**Protein content of human Caki-1 renal carcinoma cells treated with control siRNA (rows 1–275 of 2202)**

Caki-1 is a human clear cell renal carcinoma line derived from a metastasis, and unlike many such lines it retains wild-type VHL. These cells were transfected with a non-targeting siRNA as the control for knockdown of MAFF, a small Maf transcription factor that dimerizes with NRF2 or BACH proteins to regulate antioxidant and stress-response genes. Whole-cell lysates were analysed.

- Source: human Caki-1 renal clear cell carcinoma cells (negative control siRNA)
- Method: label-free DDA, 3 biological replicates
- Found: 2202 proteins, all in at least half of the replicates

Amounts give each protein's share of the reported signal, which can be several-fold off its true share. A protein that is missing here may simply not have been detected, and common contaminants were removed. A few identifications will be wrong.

| rank | gene name | amount (%) | seen in |
| --- | --- | --- | --- |
| 1 | GAPDH | 5.1 | 3/3 |
| 2 | ENO1 | 4.7 | 3/3 |
| 3 | VIM | 3.9 | 3/3 |
| 4 | EEF2 | 1.8 | 3/3 |
| 5 | MYH9 | 1.6 | 3/3 |
| 6 | PPIA | 1.4 | 3/3 |
| 7 | AKR1B1 | 1.3 | 3/3 |
| 8 | PFN1 | 1.3 | 3/3 |
| 9 | AHNAK | 1.3 | 3/3 |
| 10 | EEF1A1 | 1.2 | 3/3 |
| 11 | HSP90AB1 | 1.2 | 3/3 |
| 12 | HSPD1 | 1.2 | 3/3 |
| 13 | ANXA2 | 0.99 | 3/3 |
| 14 | PGK1 | 0.99 | 3/3 |
| 15 | LDHB | 0.75 | 3/3 |
| 16 | ATP5F1B | 0.73 | 3/3 |
| 17 | HSP90AA1 | 0.7 | 3/3 |
| 18 | YWHAZ | 0.67 | 3/3 |
| 19 | ANXA2P2 | 0.63 | 3/3 |
| 20 | TAGLN2 | 0.61 | 3/3 |
| 21 | ANXA1 | 0.61 | 3/3 |
| 22 | LGALS1 | 0.6 | 3/3 |
| 23 | H4C1 | 0.6 | 3/3 |
| 24 | HSP90B1 | 0.59 | 3/3 |
| 25 | TUBB | 0.59 | 3/3 |
| 26 | HSPA5 | 0.57 | 3/3 |
| 27 | NPM1 | 0.56 | 3/3 |
| 28 | ANXA5 | 0.56 | 3/3 |
| 29 | A0A3B3IS95 | 0.56 | 3/3 |
| 30 | TPI1 | 0.56 | 3/3 |
| 31 | HSPB1 | 0.53 | 3/3 |
| 32 | PRDX1 | 0.53 | 3/3 |
| 33 | MYL6 | 0.52 | 3/3 |
| 34 | MSN | 0.52 | 3/3 |
| 35 | CLTC | 0.5 | 3/3 |
| 36 | LCP1 | 0.49 | 3/3 |
| 37 | LDHA | 0.49 | 3/3 |
| 38 | CALR | 0.47 | 3/3 |
| 39 | NCL | 0.47 | 3/3 |
| 40 | TKT | 0.45 | 3/3 |
| 41 | S100A11 | 0.43 | 3/3 |
| 42 | MDH2 | 0.39 | 3/3 |
| 43 | ATP5F1A | 0.37 | 3/3 |
| 44 | TCP1 | 0.37 | 3/3 |
| 45 | P4HB | 0.36 | 3/3 |
| 46 | PDIA3 | 0.34 | 3/3 |
| 47 | HNRNPA2B1 | 0.33 | 3/3 |
| 48 | EEF1G | 0.32 | 3/3 |
| 49 | UBA1 | 0.32 | 3/3 |
| 50 | GANAB | 0.32 | 3/3 |
| 51 | PRPH | 0.3 | 3/3 |
| 52 | TLN1 | 0.29 | 3/3 |
| 53 | SET | 0.29 | 3/3 |
| 54 | CCT3 | 0.29 | 3/3 |
| 55 | PARK7 | 0.29 | 3/3 |
| 56 | PGAM1 | 0.28 | 3/3 |
| 57 | RPSA | 0.28 | 3/3 |
| 58 | NAP1L1 | 0.28 | 3/3 |
| 59 | CALM2 | 0.27 | 3/3 |
| 60 | HSPA9 | 0.26 | 3/3 |
| 61 | NONO | 0.26 | 3/3 |
| 62 | NME2 | 0.25 | 3/3 |
| 63 | CCT2 | 0.25 | 3/3 |
| 64 | ACTN4 | 0.25 | 3/3 |
| 65 | CCT7 | 0.25 | 3/3 |
| 66 | CCT6A | 0.25 | 3/3 |
| 67 | TXN | 0.25 | 3/3 |
| 68 | HNRNPU | 0.25 | 3/3 |
| 69 | HNRNPC | 0.25 | 3/3 |
| 70 | CCT4 | 0.25 | 3/3 |
| 71 | PPIAL4A | 0.24 | 3/3 |
| 72 | CLIC1 | 0.24 | 3/3 |
| 73 | KRT8 | 0.24 | 3/3 |
| 74 | XRCC5 | 0.23 | 3/3 |
| 75 | ALDOA | 0.23 | 3/3 |
| 76 | EIF4A1 | 0.23 | 3/3 |
| 77 | PDIA6 | 0.22 | 3/3 |
| 78 | NME2P1 | 0.22 | 3/3 |
| 79 | PHB1 | 0.22 | 3/3 |
| 80 | RPSA2 | 0.22 | 3/3 |
| 81 | EIF5A | 0.21 | 3/3 |
| 82 | PRDX6 | 0.21 | 3/3 |
| 83 | XRCC6 | 0.2 | 3/3 |
| 84 | RPLP2 | 0.2 | 3/3 |
| 85 | CCT5 | 0.2 | 3/3 |
| 86 | PTBP1 | 0.2 | 3/3 |
| 87 | GOT1 | 0.19 | 3/3 |
| 88 | PHB | 0.19 | 3/3 |
| 89 | CAP1 | 0.19 | 3/3 |
| 90 | AARS1 | 0.19 | 3/3 |
| 91 | RPLP0 | 0.18 | 3/3 |
| 92 | TGM2 | 0.18 | 3/3 |
| 93 | KPNB1 | 0.18 | 3/3 |
| 94 | VCL | 0.18 | 3/3 |
| 95 | FLNB | 0.18 | 3/3 |
| 96 | PSME2 | 0.17 | 3/3 |
| 97 | PKM | 0.17 | 3/3 |
| 98 | EZR | 0.17 | 3/3 |
| 99 | LMNA | 0.17 | 3/3 |
| 100 | #CONTAM#H-INV:HIT000292931 | 0.17 | 3/3 |
| 101 | PDIA4 | 0.16 | 3/3 |
| 102 | SOD2 | 0.16 | 3/3 |
| 103 | RPLP1 | 0.16 | 3/3 |
| 104 | CFL1 | 0.16 | 3/3 |
| 105 | PSAT1 | 0.16 | 3/3 |
| 106 | WDR1 | 0.16 | 3/3 |
| 107 | H3C15 | 0.16 | 3/3 |
| 108 | CSE1L | 0.16 | 3/3 |
| 109 | MYL6B | 0.16 | 3/3 |
| 110 | YWHAE | 0.16 | 3/3 |
| 111 | FASN | 0.16 | 3/3 |
| 112 | PAICS | 0.15 | 3/3 |
| 113 | VDAC1 | 0.15 | 3/3 |
| 114 | RPS7 | 0.15 | 3/3 |
| 115 | ACLY | 0.15 | 3/3 |
| 116 | PGAM4 | 0.15 | 3/3 |
| 117 | CNDP2 | 0.15 | 3/3 |
| 118 | STAT1 | 0.15 | 3/3 |
| 119 | PGK2 | 0.15 | 3/3 |
| 120 | HYOU1 | 0.14 | 3/3 |
| 121 | SND1 | 0.14 | 3/3 |
| 122 | CLTCL1 | 0.14 | 3/3 |
| 123 | PSME1 | 0.14 | 3/3 |
| 124 | GARS1 | 0.14 | 3/3 |
| 125 | HNRNPA1 | 0.13 | 3/3 |
| 126 | CANX | 0.13 | 3/3 |
| 127 | HSP90AB2P | 0.13 | 3/3 |
| 128 | PRKDC | 0.13 | 3/3 |
| 129 | RPLP0P6 | 0.13 | 3/3 |
| 130 | CCT8 | 0.13 | 3/3 |
| 131 | PGAM2 | 0.13 | 3/3 |
| 132 | HSPA8 | 0.13 | 3/3 |
| 133 | HSPH1 | 0.13 | 3/3 |
| 134 | KRT19 | 0.13 | 3/3 |
| 135 | PHB2 | 0.13 | 3/3 |
| 136 | HNRNPA1L3 | 0.13 | 3/3 |
| 137 | GART | 0.13 | 3/3 |
| 138 | RPS2 | 0.12 | 3/3 |
| 139 | RPS4X | 0.12 | 3/3 |
| 140 | ATP1A1 | 0.12 | 3/3 |
| 141 | KRT18 | 0.12 | 3/3 |
| 142 | HSPA4 | 0.12 | 3/3 |
| 143 | IMPDH | 0.12 | 3/3 |
| 144 | IMPDH2 | 0.12 | 3/3 |
| 145 | SPTAN1 | 0.12 | 3/3 |
| 146 | SETSIP | 0.12 | 3/3 |
| 147 | DES | 0.12 | 3/3 |
| 148 | TXNDC5 | 0.12 | 3/3 |
| 149 | RPS3A | 0.12 | 3/3 |
| 150 | SFPQ | 0.12 | 3/3 |
| 151 | HNRNPA1L2 | 0.12 | 3/3 |
| 152 | EIF5AL1 | 0.12 | 3/3 |
| 153 | PRDX5 | 0.12 | 3/3 |
| 154 | GPI | 0.11 | 3/3 |
| 155 | MYL12B | 0.11 | 3/3 |
| 156 | TXNRD1 | 0.11 | 3/3 |
| 157 | CKAP4 | 0.11 | 3/3 |
| 158 | PSAP | 0.11 | 3/3 |
| 159 | PCNA | 0.11 | 3/3 |
| 160 | PABPC1 | 0.11 | 3/3 |
| 161 | CTSD | 0.11 | 3/3 |
| 162 | RPS8 | 0.11 | 3/3 |
| 163 | LRPPRC | 0.11 | 3/3 |
| 164 | DHX9 | 0.11 | 3/3 |
| 165 | EIF5A2 | 0.11 | 3/3 |
| 166 | RAN | 0.11 | 3/3 |
| 167 | A0A1B0GU92 | 0.11 | 3/3 |
| 168 | RPS3 | 0.11 | 3/3 |
| 169 | AHCY | 0.1 | 3/3 |
| 170 | RPL12 | 0.1 | 3/3 |
| 171 | RPS18 | 0.1 | 3/3 |
| 172 | H7C469 | 0.1 | 3/3 |
| 173 | SOD1 | 0.1 | 3/3 |
| 174 | TUBB6 | 0.099 | 3/3 |
| 175 | EIF4H | 0.097 | 3/3 |
| 176 | CLIC4 | 0.097 | 3/3 |
| 177 | RPL22 | 0.097 | 3/3 |
| 178 | RPS25 | 0.096 | 3/3 |
| 179 | MTHFD1 | 0.096 | 3/3 |
| 180 | EIF6 | 0.096 | 3/3 |
| 181 | DPYSL3 | 0.095 | 3/3 |
| 182 | RBM3 | 0.095 | 3/3 |
| 183 | NCEH1 | 0.094 | 3/3 |
| 184 | MATR3 | 0.094 | 3/3 |
| 185 | RPL4 | 0.093 | 3/3 |
| 186 | RPL9 | 0.093 | 3/3 |
| 187 | RPS19 | 0.092 | 3/3 |
| 188 | S100A10 | 0.092 | 3/3 |
| 189 | SERPINH1 | 0.091 | 3/3 |
| 190 | ATIC | 0.09 | 3/3 |
| 191 | HNRNPCL1 | 0.09 | 3/3 |
| 192 | RPS17 | 0.09 | 3/3 |
| 193 | PPIB | 0.09 | 3/3 |
| 194 | LMNB1 | 0.089 | 3/3 |
| 195 | HNRNPAB | 0.088 | 3/3 |
| 196 | MRPL13 | 0.088 | 2/3 |
| 197 | RPN1 | 0.088 | 3/3 |
| 198 | TARS1 | 0.088 | 3/3 |
| 199 | EIF4B | 0.088 | 3/3 |
| 200 | GOT2 | 0.087 | 3/3 |
| 201 | ALDH18A1 | 0.087 | 3/3 |
| 202 | RPL11 | 0.087 | 3/3 |
| 203 | RUVBL1 | 0.087 | 3/3 |
| 204 | PDLIM1 | 0.086 | 3/3 |
| 205 | SPTBN1 | 0.084 | 3/3 |
| 206 | RPS12 | 0.084 | 3/3 |
| 207 | VDAC2 | 0.084 | 3/3 |
| 208 | DDOST | 0.084 | 3/3 |
| 209 | RPL7 | 0.083 | 3/3 |
| 210 | RPS5 | 0.083 | 3/3 |
| 211 | STIP1 | 0.082 | 3/3 |
| 212 | ERP29 | 0.082 | 3/3 |
| 213 | PRKCSH | 0.082 | 3/3 |
| 214 | RPL7A | 0.082 | 3/3 |
| 215 | ACTR3 | 0.081 | 3/3 |
| 216 | RPL6 | 0.08 | 3/3 |
| 217 | FSCN1 | 0.08 | 3/3 |
| 218 | WARS1 | 0.08 | 3/3 |
| 219 | PSMA1 | 0.08 | 3/3 |
| 220 | NACA | 0.079 | 3/3 |
| 221 | SRSF1 | 0.078 | 3/3 |
| 222 | ILF2 | 0.078 | 3/3 |
| 223 | PCBP1 | 0.078 | 3/3 |
| 224 | KPNA2 | 0.077 | 3/3 |
| 225 | STMN1 | 0.077 | 3/3 |
| 226 | HNRNPM | 0.076 | 3/3 |
| 227 | RPS15 | 0.076 | 3/3 |
| 228 | PSMD2 | 0.076 | 3/3 |
| 229 | YWHAG | 0.076 | 3/3 |
| 230 | PPP2R1A | 0.076 | 3/3 |
| 231 | COX5A | 0.075 | 3/3 |
| 232 | H3C1 | 0.075 | 3/3 |
| 233 | Q9H552 | 0.075 | 3/3 |
| 234 | RPS28 | 0.075 | 3/3 |
| 235 | HPRT1 | 0.075 | 3/3 |
| 236 | EEF1D | 0.074 | 3/3 |
| 237 | MIF | 0.074 | 3/3 |
| 238 | YWHAQ | 0.073 | 3/3 |
| 239 | EEF1B2 | 0.073 | 3/3 |
| 240 | SRSF3 | 0.073 | 3/3 |
| 241 | TUBB3 | 0.073 | 3/3 |
| 242 | EPRS1 | 0.073 | 3/3 |
| 243 | DDX1 | 0.073 | 3/3 |
| 244 | YARS1 | 0.072 | 3/3 |
| 245 | SLC3A2 | 0.072 | 3/3 |
| 246 | VARS1 | 0.072 | 3/3 |
| 247 | TUBB4B | 0.071 | 3/3 |
| 248 | GLUD1 | 0.071 | 3/3 |
| 249 | TALDO1 | 0.071 | 3/3 |
| 250 | PSMA7 | 0.071 | 3/3 |
| 251 | CRYZ | 0.07 | 3/3 |
| 252 | ATG3 | 0.07 | 3/3 |
| 253 | NSUN2 | 0.068 | 3/3 |
| 254 | HNRNPD | 0.068 | 3/3 |
| 255 | A0A0B4J269 | 0.068 | 3/3 |
| 256 | IARS1 | 0.068 | 3/3 |
| 257 | OLA1 | 0.068 | 3/3 |
| 258 | NNMT | 0.067 | 3/3 |
| 259 | SEPTIN2 | 0.067 | 3/3 |
| 260 | PGD | 0.067 | 3/3 |
| 261 | ASNS | 0.067 | 3/3 |
| 262 | SERBP1 | 0.066 | 3/3 |
| 263 | ACADVL | 0.066 | 3/3 |
| 264 | PFKP | 0.066 | 3/3 |
| 265 | PLIN3 | 0.065 | 3/3 |
| 266 | RANBP1 | 0.065 | 3/3 |
| 267 | ST13 | 0.065 | 3/3 |
| 268 | YWHAH | 0.065 | 3/3 |
| 269 | ILF3 | 0.065 | 3/3 |
| 270 | GDI2 | 0.064 | 3/3 |
| 271 | FUBP1 | 0.064 | 3/3 |
| 272 | P4HA2 | 0.064 | 3/3 |
| 273 | TRIM28 | 0.064 | 3/3 |
| 274 | PSMA4 | 0.064 | 3/3 |
| 275 | PABPC3 | 0.063 | 3/3 |

Glycolytic enzymes (GAPDH, enolase 1, phosphoglycerate kinase 1, triosephosphate isomerase, lactate dehydrogenases) dominate the top of the list along with vimentin, nonmuscle myosin-9 and chaperones of the cytosol, mitochondria and endoplasmic reticulum. Aldose reductase (AKR1B1) is notably abundant, as it often is in renal carcinoma cells. Some entries, such as beta-actin-like protein 2 and the annexin A2-like and HSP90-beta-3 pseudogene products, probably reflect peptides shared with their abundant parent proteins.